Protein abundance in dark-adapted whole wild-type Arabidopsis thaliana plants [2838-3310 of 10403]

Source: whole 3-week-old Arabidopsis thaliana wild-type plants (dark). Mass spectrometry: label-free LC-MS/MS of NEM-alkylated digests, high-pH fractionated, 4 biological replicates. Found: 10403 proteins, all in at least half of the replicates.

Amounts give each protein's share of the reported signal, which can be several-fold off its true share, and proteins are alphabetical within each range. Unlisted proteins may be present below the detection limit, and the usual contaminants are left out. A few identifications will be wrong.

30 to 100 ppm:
Acetate/butyrate--CoA ligase AAE7, peroxisomal (AAE7); Iron-sulfur cluster assembly SufBD family protein ABCI8, chloroplastic (ABCI8); Nuclear cap-binding protein subunit 1 (ABH1); Acetyl-coenzyme A carboxylase carboxyl transferase subunit beta, chloroplastic (accD); ATP-citrate synthase alpha chain protein 3 (ACLA-3); Aconitate hydratase 2, mitochondrial (ACO2); 1-aminocyclopropane-1-carboxylate synthase 2 (ACS2); Actin-11 (ACT11); Adenosine kinase 2 (ADK2); Arogenate dehydratase/prephenate dehydratase 2, chloroplastic (ADT2); Arogenate dehydratase 3, chloroplastic (ADT3); Protein AE7 (AE7); Maltase (AGLU1); Alanine--glyoxylate aminotransferase 2 homolog 1, mitochondrial (AGT2); Histidine-containing phosphotransfer protein 5 (AHP5); AIG2-like protein D (AIG2LD); Aluminum induced protein with YGL and LRDR motifs (AILP1); Ankyrin repeat domain-containing protein, chloroplastic (AKRP); PHD finger protein ALFIN-LIKE 3 (AL3); Acetolactate synthase, chloroplastic (ALS); THO complex subunit 4C (ALY3).
C-terminal binding protein AN (AN); AP-3 complex subunit mu (AP3M); Putative L-ascorbate peroxidase 6 (APX6); Probable apyrase 5 (APY5); ADP-ribosylation factor C1 (ARFC1); Arginase 1, mitochondrial (ARGAH1); Trihelix transcription factor ASIL2 (ASIL2); NAD(P)-linked oxidoreductase superfamily protein (AT1G04420); Probable methyltransferase PMT8 (At1g04430); Zinc finger CCCH domain-containing protein 4 (At1g07360); Uncharacterized protein At1g08160 (At1g08160); mRNA-decapping enzyme-like protein (At1g08370); MYB transcription factor (At1g17520); CDP-diacylglycerol-glycerol-3-phosphate 3-phosphatidyltransferase (At1g19020); 2-oxoglutarate (2OG) and Fe(II)-dependent oxygenase superfamily protein (At1g20270); At1g22630/F12K8_2 (At1g22630); ARM repeat superfamily protein (AT1G23180); Probable methyltransferase PMT2 (At1g26850); GDSL esterase/lipase At1g28580 (At1g28580); GDSL esterase/lipase At1g28670 (At1g28670); Apoptosis inhibitory protein 5 (API5) (At1g29030).
SIT4 phosphatase-associated family protein (At1g30470); AT1G31870 protein (At1g31870); At1g33030 (At1g33030); E3 ubiquitin-protein ligase (At1g33490); Uncharacterized protein F12A4.10 (At1g35500); T12C22.21 protein (At1g44920); Alanine-tRNA ligase, putative (DUF760) (At1g48450); FAD/NAD(P)-binding oxidoreductase family protein (At1g57770); Probable nucleoredoxin 1 (At1g60420); Probable aldo-keto reductase 4 (At1g60710); LisH and RanBPM domains containing protein (At1g61150); Transmembrane protein, putative (DUF2358) (AT1G65230); Probable leucine-rich repeat receptor-like protein kinase At1g68400 (At1g68400); cAMP-regulated phosphoprotein 19-related protein (At1g69510); AT1G71480 protein (At1g71480); Alpha/beta-Hydrolases superfamily protein (At1g74640); Isoflavone reductase homolog P3 (At1g75280); Allergen, putative (AT1G78040); MAPK kinase substrate protein At1g80180 (At1g80180); At2g04280 (AT2G04280.1); Eukaryotic translation initiation factor 4C (At2g04520).
Damage-control phosphatase At2g17340 (At2g17340); Leucine-rich repeat (LRR) family protein (AT2G19780); At2g20330/F11A3.12 (At2g20330); At2g20940 (At2g20940); NAD(P)-linked oxidoreductase superfamily protein (At2g21250); At2g21860/F7D8.18 (At2g21860); SPT2 chromatin protein (At2g22720); Expressed protein (AT2G31725); At2g31800 (At2g31800); At2g32380 (At2g32380); AICARFT/IMPCHase bienzyme family protein (At2g35040); Ureidoglycolate hydrolase (AT2G35810); Agamous-like MADS-box protein (At2g41470); Phospholipase A1-IIdelta (At2g42690); NADH dehydrogenase [ubiquinone] iron-sulfur protein 5-A (At2g47690); Putative 4-hydroxy-4-methyl-2-oxoglutarate aldolase 1 (At3g02770); Putative RRM-containing protein (At3g04500); Tryptophan--tRNA ligase, cytoplasmic (At3g04600); Paramyosin-like protein (At3g05130); At3g05625 (At3g05625); AT3G07300 protein (At3g07300).
Ankyrin repeat family protein (AT3G09890); Alpha/beta-Hydrolases superfamily protein (At3g10840); E3 ubiquitin-protein ligase RING1-like (At3g19950); AT3G20230 protein (At3g20230); At3g22210 (At3g22210); Endoplasmic reticulum vesicle transporter protein (AT3G22280); Ribosomal protein S21 family protein (At3g26360); AT3g27050/MOJ10_14 (At3g27050); Glycine-rich protein (AT3G29075); Pre-mRNA-splicing factor (At3g49601); Stress response NST1-like protein (At3g51640); Uncharacterized protein At3g52155, chloroplastic (At3g52155); Histone H2B.8 (At3g53650); Probable proteasome inhibitor (At3g53970); oxoglutarate dehydrogenase (succinyl-transferring) (At3g55410); At3g55605 (At3g55605); Deoxyhypusine hydroxylase (At3g58180); Mitochondrial ribosomal protein L51/S25/CI-B8 family protein (At3g59650); DUF1499 family protein (At3g60810); Adenine nucleotide alpha hydrolases-like superfamily protein (AT3G62550); Putative Sar1 GTP binding protein (At3g62560).
AT4g00090/F6N15_8 (At4g00090); AT4g02370 protein (At4g02370); U3 ribonucleoprotein (Utp) family protein (At4g02400); AT4G10970 protein (At4g10970); At4g13500 (At4g13500); Ypt/Rab-GAP domain of gyp1p superfamily protein (At4g13730); Transcription initiation factor IIE subunit beta (At4g20330); Berberine bridge enzyme-like 21 (At4g20840); Cytochrome-c oxidase/ electron carrier (At4g21105); Ribosomal protein L25/Gln-tRNA synthetase, anti-codon-binding domain-containing protein (At4g23620); glucose-6-phosphate 1-epimerase (At4g25900); NADH dehydrogenase [ubiquinone] 1 alpha subcomplex subunit 12 (At4g26965); Protein translation factor SUI1 homolog 1 (At4g27130); Acid phosphatase-like protein (At4g29270); Large ribosomal subunit protein bL28m (At4g31460); AT4g31930/F10N7_260 (At4g31930); ER membrane protein complex subunit 7 homolog (At4g32130); Copper ion binding protein (At4g32610); Myb-like protein X (AT4G33740); Prolyl carboxypeptidase like protein (At4g36195); Pentatricopeptide repeat-containing protein At5g02830, chloroplastic (At5g02830).
GDSL esterase/lipase At5g03610 (At5g03610); Surfeit locus protein 6 (At5g05210); Leucine-rich repeat (LRR) family protein (AT5G07910); 3-hydroxyacyl-[acyl-carrier-protein] dehydratase (At5g10160); At5g10460 (At5g10460); Elongation factor 1-beta 1 (At5g12110); GEM-like protein 5 (At5g13200); Thioredoxin superfamily protein (At5g14240); Isocitrate dehydrogenase [NADP], chloroplastic/mitochondrial (At5g14590); Eukaryotic translation initiation factor 3 subunit M (At5g15610); Mitochondrial substrate carrier family protein (AT5G15640); NAD(P)-binding Rossmann-fold superfamily protein (At5g15910); Ribonucloprotein (At5g20160); L-ascorbate oxidase (At5g21105); SPOC domain / Transcription elongation factor S-II protein (At5g25520); Tagatose-6-phosphate ketose/aldose isomerase, putative (Mog1/PsbP/DUF1795-like photosystem II reaction center PsbP family protein) (At5g27390); Heparanase-like protein 3 (At5g34940); Probable mitochondrial saccharopine dehydrogenase-like oxidoreductase At5g39410 (At5g39410); Eukaryotic translation initiation factor 3 subunit D (AT5G44320); Uncharacterized protein PAM68-like (At5g52780); Glucan endo-1,3-beta-glucosidase 13 (At5g56590).
At5g64430 (At5g64430); At5g64480 (At5g64480); Maf-like protein (At5g66550); tRNA-dihydrouridine(16/17) synthase [NAD(P)(+)] (At5g67220); Autophagy-related protein 8i (ATG8I); Homeobox-leucine zipper protein ATHB-9 (ATHB-9); Serine/threonine protein phosphatase 2A regulatory subunit B''beta (B''BETA); Serine/threonine protein phosphatase 2A 55 kDa regulatory subunit B' delta isoform (B'DELTA); Serine/threonine protein phosphatase 2A 59 kDa regulatory subunit B' zeta isoform (B'ZETA); Beta-amylase 1, chloroplastic (BAM1); Basic-leucine zipper (BZIP) transcription factor family protein (basic); Beta carbonic anhydrase 3 (BCA3); Biotin carboxyl carrier protein of acetyl-CoA carboxylase 2, chloroplastic (BCCP2); Bet1-like SNARE 1-2 (BET12); Probable glucan endo-1,3-beta-glucosidase BG3 (BG3); Beta-galactosidase (BGAL2); Heat shock protein 70 (Hsp 70) family protein (BIP2); Inactive serine/threonine-protein kinase BKN1 (BKN1); RNA-binding protein BRN1 (BRN1); bZIP transcription factor 16 (BZIP16); bZIP transcription factor 29 (BZIP29).
At1g06070 (BZIP69); At4g37190 (C7A10.170); Alpha/beta-Hydrolases superfamily protein (C7A10.830); Cullin-associated NEDD8-dissociated protein 1 (CAND1); Protein C2-DOMAIN ABA-RELATED 10 (CAR10); Receptor-like cytoplasmic kinase 1 (CARK1); Cystathionine beta-lyase (CBL); Nuclear cap-binding protein subunit 2 (CBP20); 4a-hydroxytetrahydrobiopterin dehydratase (CELLULOSE); Chlorophyll synthase, chloroplastic (CHLG); Magnesium-chelatase subunit ChlH, chloroplastic (CHLH); Probable ATP-dependent DNA helicase CHR12 (CHR12); Alkaline/neutral invertase CINV2 (CINV2); Cyclin-dependent kinases regulatory subunit 1 (CKS1); Calcium-dependent lipid-binding protein (CLB); Chloroplastic ATP-dependent Clp protease proteolytic subunit 1 (clpP1); Probable calcium-binding protein CML40 (CML40); COBRA-like protein 7 (COBL7); Calcium-binding protein CP1 (CP1); Calcium-dependent protein kinase 21 (CPK21); Chaperonin 60 subunit beta 3, chloroplastic (CPN60B3).
Pentatricopeptide repeat-containing protein At5g42310, chloroplastic (CRP1); Protein COP1 SUPPRESSOR 2 (CSU2); Amine oxidase (CUAO); Peptidyl-prolyl cis-trans isomerase CYP21-2 (CYP21-2); Peptidyl-prolyl cis-trans isomerase CYP21-3, mitochondrial (CYP21-3); Protein LUTEIN DEFICIENT 5, chloroplastic (CYP97A3); Bifunctional dihydrofolate reductase-thymidylate synthase (DHFR-TS2); 3-dehydroquinate synthase, chloroplastic (DHQS); Dirigent protein 21 (DIR21); Dicarboxylate transporter 1 (DIT1); Dynein light chain (DL4005W); glucan endo-1,3-beta-D-glucosidase (DL4170C); Protein DOWNY MILDEW RESISTANCE 6 (DMR6); Dynamin-2B (DRP2B); Dynamin-related protein 3A (DRP3A); Dynamin-related protein 3B (DRP3B); 1-deoxy-D-xylulose-5-phosphate synthase, chloroplastic (DXS); Pyruvate dehydrogenase E1 component subunit beta-3, chloroplastic (E1-BETA-2); YTH domain-containing protein ECT3 (ECT3); Probable alanine--tRNA ligase, chloroplastic (EMB1030); EMBRYO DEFECTIVE 140 (EMB140).
AT5G37510 protein (EMB1467); Valine--tRNA ligase, chloroplastic/mitochondrial 2 (EMB2247); Pentatricopeptide repeat-containing protein At3g06430, chloroplastic (EMB2750); Ribosome 60S biogenesis amino-terminal protein (EMB2788); Protein EMSY-LIKE 3 (EML3); Early nodulin-like protein 9 (ENODL9); Exocyst complex component EXO70A1 (EXO70A1); Late embryogenesis abundant (LEA) hydroxyproline-rich glycoprotein family (F24B22.160); Plant invertase/pectin methylesterase inhibitor superfamily protein (F26K9_250); At3g50050 (F3A4.130); At5g02710 (F9G14_20); sn-2 acyl-lipid omega-3 desaturase (ferredoxin), chloroplastic (FAD7); Frataxin, mitochondrial (FH); Peptidyl-prolyl cis-trans isomerase FKBP17-2, chloroplastic (FKBP17-2); Fasciclin-like arabinogalactan protein 7 (FLA7); Dihydroneopterin aldolase 1 (FOLB1); Folylpolyglutamate synthase (FPGS2); Farnesyl pyrophosphate synthase 1, mitochondrial (FPS1); Probable inactive ATP-dependent zinc metalloprotease FTSHI 2, chloroplastic (FTSHI2); Galacturonosyltransferase 8 (GAUT8); Gamma-tubulin complex component 3 (GCP3).
Glutamate dehydrogenase 1 (GDH1); Glutamate dehydrogenase 2 (GDH2); Putative GDP-L-fucose synthase 2 (GER2); GDSL esterase/lipase 22 (GLL22); Germin-like protein subfamily 2 member 4 (GLP10); ARF guanine-nucleotide exchange factor GNOM (GN); Golgi SNAP receptor complex member 1-2 (GOS12); Probable glutathione peroxidase 5 (GPX5); Glutaredoxin-C1 (GRXC1); Glutathione synthetase, chloroplastic (GSH2); Glutathione S-transferase U16 (GSTU16); GT-2-like 1 (GTL1); Histone H2B.6 (H2B); Elongator complex protein 3 (HAG3); Fe-S cluster assembly factor HCF101, chloroplastic (HCF101); Histone deacetylase HDT4 (HDT4); hydroxymethylglutaryl-CoA lyase (HGML); Heavy metal-associated isoprenylated plant protein 26 (HIPP26); Heavy metal-associated isoprenylated plant protein 43 (HIPP43); Hypersensitive-induced response protein 2 (HIR2); Imidazoleglycerol-phosphate dehydratase (HISN5B).
Heme oxygenase 2 (HO2); AT3G03270 protein (HRU1); Heat shock protein 90-2 (HSP90-2); Hexokinase-1 (HXK1); Interactor of constitutive active ROPs 1 (ICR1); Protein indeterminate-domain 5, chloroplastic (IDD5); Isocitrate dehydrogenase [NAD] regulatory subunit 1, mitochondrial (IDH1); Isocitrate dehydrogenase [NAD] catalytic subunit 6, mitochondrial (IDH6); IAA-amino acid hydrolase ILR1-like 1 (ILL1); Mitochondrial ATP-independent inner membrane protease subunit 2 (IMP1B); Importin subunit alpha-6 (IMPA6); Phosphatase IMPL1, chloroplastic (IMPL1); 2-isopropylmalate synthase 2, chloroplastic (IPMS2); Protein IQ-DOMAIN 29 (IQD29); Protein IQ-DOMAIN 31 (IQD31); Isoamylase 1, chloroplastic (ISA1); At1g25420/F2J7_16 (ISTL2); Jacalin-related lectin 34 (JAL34); Probable voltage-gated potassium channel subunit beta (KAB1); 3-ketoacyl-CoA thiolase 5, peroxisomal (KAT5); Very-long-chain 3-oxoacyl-CoA reductase 1 (KCR1).
Kinesin-like protein KIN-7M, chloroplastic (KIN7M); Protein KINESIN LIGHT CHAIN-RELATED 1 (KLCR1); Long chain acyl-CoA synthetase 4 (LACS4); L-type lectin-domain containing receptor kinase IV.4 (LECRK44); Photosystem I chlorophyll a/b-binding protein 6, chloroplastic (LHCA6); Extradiol ring-cleavage dioxygenase (LIGB); Lipoyl synthase, mitochondrial (LIP1); Protein HOMOLOG OF MAMMALIAN LYST-INTERACTING PROTEIN 5 (LIP5); At4g31080 (LNP22); Dihydrolipoyl dehydrogenase 2, mitochondrial (LPD2); Probable leucine-rich repeat receptor-like serine/threonine-protein kinase At3g14840 (LRR-RLK); Protein LIGHT-DEPENDENT SHORT HYPOCOTYLS 10 (LSH10); Calcium-binding EF hand family protein (MAH20.14); AT5g10730/MAJ23_90 (MAJ23.90); Transcription factor MAMYB (MAMYB); Methionine aminopeptidase 2B (MAP2B); Guanylate-binding family protein (MCL19.12); Monodehydroascorbate reductase (MDAR3); NADH dehydrogenase [ubiquinone] 1 alpha subcomplex subunit 13-A (MEE4); Methylesterase 18 (MES18); rRNA processing protein-like protein (MFB13.10).
RNI-like superfamily protein (MFC19.17); monogalactosyldiacylglycerol synthase (MGD1); UDP-D-xylose:L-fucose alpha-1,3-D-xylosyltransferase MGP4 (MGP4); AT5g64160/MHJ24_14 (MHJ24.14); indole-3-glycerol-phosphate synthase (MIF21.11); Rrp15p protein (MIF21.13); Signal recognition particle receptor subunit beta (MJJ3.7); Mitogen-activated protein kinase kinase 4 (MKK4); Myosin heavy chain-like protein (MNC17.12); ABC transporter A family protein (MNC6.19); Protein MODIFIER OF SNC1 1 (MOS1); Plant invertase/pectin methylesterase inhibitor superfamily protein (MQD22.8); MA3 DOMAIN-CONTAINING TRANSLATION REGULATORY FACTOR 2 (MRF2); Thioredoxin-like fold domain-containing protein MRL7L, chloroplastic (MRL7L); Remorin family protein (MRO11.21); Magnesium transporter MRS2-11, chloroplastic (MRS2-11); U4/U6.U5 small nuclear ribonucleoprotein (MSF19.3); At5g55530 (MTE17.25); Transcription termination factor MTERF4, chloroplastic (MTERF4); Mitochondrial outer membrane import complex protein METAXIN (MTX1); At5g51220 (MWD22.17).
AT5G51080 protein (MWD22.2); AT hook motif-containing protein (MXC20.12); NAD-dependent malic enzyme 1, mitochondrial (NAD-ME1); NAD kinase 2, chloroplastic (NADK2); Probable nicotianamine synthase 4 (NAS4); NAD(P)H-quinone oxidoreductase subunit J, chloroplastic (ndhJ); Nicotinamide adenine dinucleotide transporter 1, chloroplastic (NDT1); Nicotinamide adenine dinucleotide transporter 2, mitochondrial (NDT2); Cysteine desulfurase 1, chloroplastic (NFS2); NDR1/HIN1-like protein 10 (NHL10); Glycylpeptide N-tetradecanoyltransferase 1 (NMT1); Novel plant SNARE 13 (NPSN13); DNA-directed RNA polymerase II subunit 4 (NRPB4); Thioredoxin reductase (NTRA); Protein OXIDATIVE STRESS 3 LIKE 4 (O3L4); Outer envelope pore protein 37, chloroplastic (OEP37); Oligopeptide transporter 3 (OPT3); Protein OS-9 homolog (OS9); Probable prolyl 4-hydroxylase 7 (P4H7); DnaJ protein P58IPK homolog (P58IPK); Probable inactive purple acid phosphatase 2 (PAP2).
Probable inactive purple acid phosphatase 29 (PAP29); Probable plastid-lipid-associated protein 9, chloroplastic (PAP9); Patellin-3 (PATL3); Proteasome subunit beta type-7-A (PBB1); Pentatricopeptide repeat-containing protein At4g13650 (PCMP-H42); Glutathione gamma-glutamylcysteinyltransferase 1 (PCS1); Peptide deformylase 1A, chloroplastic/mitochondrial (PDF1A); Protein disulfide-isomerase like 2-2 (PDIL2-2); Protein disulfide-isomerase 5-2 (PDIL5-2); [Pyruvate dehydrogenase (acetyl-transferring)] kinase, mitochondrial (PDK); Plastid division protein PDV2 (PDV2); Peroxisome biogenesis protein 5 (PEX5); Prefoldin subunit 4 (PFD4); Pyrophosphate--fructose 6-phosphate 1-phosphotransferase subunit alpha 1 (PFP-ALPHA1); Prohibitin-4, mitochondrial (PHB4); Probable aquaporin PIP1-5 (PIP1-5); Plastidic type i signal peptidase 1 (PLSP1); Probable pectinesterase/pectinesterase inhibitor 35 (PME35); Probable pectinesterase/pectinesterase inhibitor 44 (PME44); Protein PLASTID MOVEMENT IMPAIRED 1 (PMI1); Photosynthetic NDH subunit of subcomplex B 2, chloroplastic (PNSB2).
Probable transcription factor PosF21 (POSF21); Soluble inorganic pyrophosphatase 1 (PPA1); Phosphoenolpyruvate carboxylase 1 (PPC1); Tetratricopeptide repeat (TPR)-like superfamily protein (PPR287); PH, RCC1 and FYVE domains-containing protein 1 (PRAF1); Probable histone-arginine methyltransferase 1.4 (PRMT14); Exportin-T (PSD); AT3g09210/F3L24_8 (PTAC13); Phosphatidylinositol 3,4,5-trisphosphate 3-phosphatase and protein-tyrosine-phosphatase PTEN2A (PTEN2A); UMP kinase (PUMPKIN); Plant UBX domain-containing protein 3 (PUX3); Peroxisomal nicotinamide adenine dinucleotide carrier (PXN); Partner of Y14 and mago (PYM); Abscisic acid receptor PYR1 (PYR1); Aspartate carbamoyltransferase, chloroplastic (PYRB); RAF-like serine/threonine-protein kinase 24 (RAF24); Cysteine protease RD19A (RD19A); Rhodanese homologue 2 (RDH2); Protein RETICULATA-RELATED 3, chloroplastic (RER3); RPM1-interacting protein 4 (RIN4); Receptor like protein 23 (RLP23).
Receptor-like protein 54 (RLP54); Ribonuclease J (RNJ); Rho GTPase-activating protein 7 (ROPGAP7); Large ribosomal subunit protein bL12cx (RPL12C); Large ribosomal subunit protein uL13x (RPL13AC); Large ribosomal subunit protein eL21z/eL21y (RPL21A); Large ribosomal subunit protein bL21m (RPL21M); Large ribosomal subunit protein uL15y (RPL27AB); Large ribosomal subunit protein bL34c (RPL34); Large ribosomal subunit protein uL3m (RPL3B); Large ribosomal subunit protein uL6x (RPL9D); 26S proteasome non-ATPase regulatory subunit 1 homolog A (RPN2A); 26S proteasome regulatory subunit 10B homolog A (RPT4A); rRNA biogenesis protein RRP5 (RRP5); Serine/arginine-rich splicing factor RS40 (RS40); RAD3-like DNA-binding helicase protein (RTEL1); Importin beta-like SAD2 (SAD2); Coiled-coil domain-containing protein SCD2 (SCD2); Serine carboxypeptidase-like 50 (SCPL50); Kinase family with ARM repeat domain-containing protein (SCYL2A); Succinate dehydrogenase subunit 3-1, mitochondrial (SDH3-1).
Exocyst complex component SEC10b (SEC10b); Serine protease inhibitor (SERPIN) family protein (SERPIN1); Transcriptional corepressor SEUSS (SEU); Splicing factor-like protein 1 (SF1); Protein SGT1 homolog B (SGT1B); Protein SPIRAL1 (SPR1); Sucrose-phosphate synthase 1 (SPS1); Sulfoquinovosyl transferase SQD2 (SQD2); Signal recognition particle 9 kDa protein (SRP9); Starch synthase 1, chloroplastic/amyloplastic (SS1); Protein STABILIZED1 (STA1); Small ubiquitin-related modifier 2 (SUMO2); S-alkyl-thiohydroximate lyase SUR1 (SUR1); Sucrose synthase 1 (SUS1); Putative ribosomal large subunit pseudouridine synthase SVR1, chloroplastic (SVR1); SWI/SNF complex subunit SWI3D (SWI3D); At3g03590 (SWIB4); Cysteine--tRNA ligase, chloroplastic/mitochondrial (SYCO); Uncharacterized protein At3g57990 (T10K17.200); Calmodulin-binding protein-related (T14E10_140); Ubiquinone biosynthesis protein (T29M8.1).
Tetratricopeptide repeat (TPR)-like superfamily protein (T32B20.g); AT5G04420 protein (T32M21_20); At1g79390 (T8K14.19); Thylakoid ADP,ATP carrier protein, chloroplastic (TAAC); Transcription factor TCP8 (TCP8); THO complex subunit 7B (THO7B); Mitochondrial import inner membrane translocase subunit TIM23-2 (TIM23-2); Receptor-like kinase TMK4 (TMK4); Protein TOC75-3, chloroplastic (TOC75-3); Translocase of outer membrane 20-4 (TOM20-4); Transportin-1 (TRN1); Thioredoxin H9 (TRX9); Ubiquitin-conjugating enzyme E2 27 (UBC27); Ubiquitin-conjugating enzyme E2 35 (UBC35); Ubiquitin-conjugating enzyme E2 4 (UBC4); Ubiquitin carboxyl-terminal hydrolase 6 (UBP6); Cytochrome b-c1 complex subunit Rieske-2, mitochondrial (UCR1-2); Ubiquitin-conjugating enzyme E2 variant 1A (UEV1A); UDP-glycosyltransferase 71C5 (UGT71C5); UDP-glucosyl transferase 74D1 (UGT74D1); UDP-glycosyltransferase 75D1 (UGT75D1).
Flavonol 7-O-rhamnosyltransferase (UGT89C1); Probable UMP-CMP kinase 2 (UMK2); Ultraviolet-B receptor UVR8 (UVR8); Vesicle-associated membrane protein 727 (VAMP727); Zinc finger protein VAR3, chloroplastic (VAR3); V-type proton ATPase subunit B2 (VHA-B2); Protein LEO1 homolog (VIP4); Villin-4 (VLN4); Vacuolar protein sorting-associated protein 35C (VPS35C); Vacuolar protein-sorting-associated protein 37 homolog 2 (VPS37-2); Wee1-like protein kinase (WEE1); WPP domain-interacting tail-anchored protein 2 (WIT2); LIM domain-containing protein WLIM2b (WLIM2B); Myosin-17 (XI-K); Xyloglucan endotransglucosylase/hydrolase protein 22 (XTH22); YlmG homolog protein 1-1, chloroplastic (YLMG1-1); Zinc finger transcription factor YY1 (YY1); Zinc finger CCCH domain-containing protein 63 (ZFWD2); ARF GAP-like zinc finger-containing protein ZIGA4 (ZIGA4).

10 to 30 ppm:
F-box and associated interaction domains-containing protein (At1g53790); Carboxyvinyl-carboxyphosphonate phosphorylmutase, chloroplastic (At1g77060); Probable pre-mRNA-splicing factor ATP-dependent RNA helicase DEAH5 (At3g26560); Glycosyl hydrolase family protein (At5g09700); Chaperone DnaJ-domain superfamily protein (At5g22080/T6G21_190); Acid beta-fructofuranosidase 3, vacuolar (BFRUCT3); Inactive LRR receptor-like serine/threonine-protein kinase BIR2 (BIR2); Receptor-like protein kinase FERONIA (FER); Glucose-6-phosphate 1-dehydrogenase (G6PD5); Iron-sulfur assembly protein IscA, chloroplastic (ISCA); Cytosolic Fe-S cluster assembly factor NBP35 (NBP35); Pyrroline-5-carboxylate reductase (PROC1); Alpha/beta hydrolase domain-containing protein WAV2 (WAV2).